Title: NOTCH2 (Neurogenic locus notch homolog protein 2) in Sus scrofa

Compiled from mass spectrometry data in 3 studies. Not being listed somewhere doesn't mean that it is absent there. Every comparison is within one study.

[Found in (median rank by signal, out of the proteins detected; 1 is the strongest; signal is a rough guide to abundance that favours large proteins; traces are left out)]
anterior pituitary cells [#1100 of 6400 (1 study)]
granulosa cells [#2500 of 4300 (1 study)]
endometrium [#3300 of 5100 (1 study)]